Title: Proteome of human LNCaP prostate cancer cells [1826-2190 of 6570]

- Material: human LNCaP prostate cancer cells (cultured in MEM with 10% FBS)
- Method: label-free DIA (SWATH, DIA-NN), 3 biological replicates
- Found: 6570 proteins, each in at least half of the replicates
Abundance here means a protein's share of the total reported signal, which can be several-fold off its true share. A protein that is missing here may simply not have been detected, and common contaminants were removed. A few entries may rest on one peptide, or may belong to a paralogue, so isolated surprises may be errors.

symbol,amount (ppm)
HAX1,90
AARSD1,90
ME1,90
CDK11B,90
HDGFL2,90
PABPN1,90
RPRD1A,90
TMEM43,90
LIPA,90
ADISSP,90
SNX6,90
GTF2A1,89
NDUFA5,89
MRPL27,89
DPYSL2,89
WDR82,89
DCUN1D5,89
CLASP1,89
AASDHPPT,89
EMC8,89
MYADM,89
GPT2,89
FOXRED1,89
DDX54,89
ACADS,89
RHOT1,89
POLR2F,89
EMC3,89
OXSM,88
CAP2,88
PDXP,88
COG5,88
SPTLC1,88
BLTP2,88
GSTP1,88
COPG2,88
ASS1,88
MIEN1,88
MSRB2,88
NFS1,88
SLC25A33,88
TARS2,88
RFC4,88
MAN1B1,87
SFXN2,87
RRAS2,87
NUBP1,87
OXA1L,87
CDC42,87
MTX2,87
ALDH5A1,87
NT5DC2,87
NDUFA11,87
UNG,87
PALS2,87
PECR,87
CTPS2,87
MRPS33,87
CTNNBL1,87
LEO1,86
ARFIP1,86
PLCH1,86
TOLLIP,86
OSBPL8,86
ACBD5,86
FAM50A,86
TIMM29,86
DRG1,86
CHDH,86
OGA,86
ANKRD28,86
SFXN3,86
PIP4K2C,85
NME2P1,85
IST1,85
ELOVL7,85
NUCB1,85
DUSP23,85
SDR39U1,85
TMEM30A,85
TMEM11,85
MTPN,85
SETD7,85
MTHFD1L,85
SLC27A2,85
SMCHD1,85
UBE2D1,85
MRE11,84
DCP1A,84
TP53I3,84
RRS1,84
PARP9,84
CEBPB,84
MAN2B1,84
GOLM1,84
LRRK1,84
CBFB,84
ATAD1,84
YES1,84
RHOT2,84
MB,84
NAA15,84
SEH1L,84
PDS5B,84
FAM133B,83
AHCYL1,83
RDH14,83
EIF2B1,83
TCOF1,83
EPCAM,83
NRBP1,83
CHCHD3,83
THOC2,83
DRG2,83
UBA5,83
LZIC,83
STT3B,83
NDRG1,83
TM9SF2,83
CSTF1,83
GTF2F2,82
SEC24A,82
SLC1A5,82
FTO,82
GTPBP4,82
PCBD2,82
SLC44A2,82
RFC2,82
MAPK3,82
NUP37,82
TRAM1,82
ATP6V0A1,82
AGO2,82
NUDT9,82
TACO1,82
NDUFAB1,82
UBL5,82
NAGK,82
DNAJB11,82
UBE3A,82
RPS6KA1,82
SLC45A3,81
POFUT1,81
IPO4,81
ASPH,81
CDK5RAP3,81
NAA50,81
OSGEP,81
NOC3L,81
SNX5,81
SON,81
NUP54,81
COA3,81
CUL2,81
BCL2L13,81
FMR1,80
TBC1D15,80
RBM10,80
RAP1B,80
STXBP3,80
FLII,80
RBM17,80
RFC3,80
MRPL57,80
NUP160,80
ELMOD2,80
MRPL40,80
ATP6AP2,80
TLE3,80
SAP130,80
GTF2F1,80
NUP50,80
AACS,80
TMED1,79
AP2S1,79
PEF1,79
SMARCE1,79
KIFBP,79
NDUFB3,79
GCC2,79
SLC31A1,79
LYPLA2,79
VPS11,79
SLC12A7,79
WDR55,79
EPPK1,79
PLOD3,79
ARMC10,79
RPIA,79
MYEF2,79
ISOC1,79
ABCB10,78
UBQLN4,78
STRN3,78
HK2,78
EXOSC2,78
MAIP1,78
HSPA4L,78
DAZAP1,78
EXOSC6,78
ADSS2,78
YBX3,78
BUD31,78
EXOSC8,78
DYNLRB1,78
CUL4A,78
GTF2E2,78
MRPS31,78
AAAS,78
ABCF3,77
MRPL48,77
EIF2B3,77
LYRM7,77
SSRP1,77
SMIM20,77
GPX1,77
TBCK,77
INTS3,77
SYAP1,77
ALCAM,77
OSTF1,77
AMACR,77
MRPL10,77
NUDT16,77
B2M,77
COBLL1,77
YIPF4,77
GTPBP10,77
ENAH,77
TOR1AIP1,77
RPS6KB1,77
MPC2,76
MIA3,76
PPP6C,76
WDR18,76
SEPHS2,76
STAT1,76
MAGT1,76
CYB561,76
CPSF3,76
PHAX,76
SUPT5H,76
LTA4H,76
MCAT,76
TIMM17B,76
AGL,75
FXN,75
ZC3HAV1,75
TSTD1,75
SCYL1,75
PPP5C,75
UTP20,75
AP2A2,75
DCTN1,75
MECR,75
PLAA,75
L2HGDH,75
ERH,75
TRAPPC4,74
SARS2,74
SLC12A9,74
RIOK3,74
VAMP7,74
LPCAT3,74
CDC73,74
RABGGTA,74
SAFB,74
VPS51,74
RABAC1,74
DCUN1D1,74
KDM1A,74
CUTA,74
GNPDA2,74
RABIF,74
GIGYF2,73
ZNRD2,73
AKR1B1,73
COX20,73
HDHD3,73
TSNAX,73
RSU1,73
SAP18,73
FNTA,73
KLC1,73
DSG2,73
EIF1B/EIF1,73
FKBP9,73
FKBP11,73
LAMTOR5,73
TBCD,72
PDCL3,72
CHERP,72
NFU1,72
PPL,72
STAG2,72
CTH,72
RNASEH2A,72
COA6,72
PDS5A,72
BYSL,72
TIMM8B,72
NXF1,72
MT-ND1,72
NT5DC3,72
SNX1,72
RBM24,72
DDX56,72
MICOS13,71
ILKAP,71
SSR3,71
CSNK1A1,71
TMEM214,71
ERAL1,71
GTF2B,71
GOSR1,71
EXOSC9,71
RIDA,71
YME1L1,71
SNW1,71
AP3B1,71
CRYL1,71
TMEM126A,71
NUP98,71
ZFR,71
ANKHD1,71
SGPL1,71
AIDA,71
MRPS5,71
GNAI3,71
MRPS10,71
NECAP2,71
EXOSC4,71
TMEM123,71
AP1S1,71
EPM2AIP1,70
PBK,70
RNASEH2C,70
SUPT6H,70
SH3BGRL,70
YTHDF3,70
RANBP6,70
ABCB7,70
TMEM258,70
HGS,70
TPRKB,70
PPP1R10,70
EDC4,70
MRTO4,70
VAMP3,70
DLG1,70
ARFGAP3,70
VPS36,70
MRPL35,70
PTPRF,70
PPP1R12A,70
GNL2,70
DYNC1LI2,70
TPMT,70
PIN4,70
MAGED2,70
ASF1A,70
DDX24,70
PSMD5,70
TANC1,70
SHTN1,69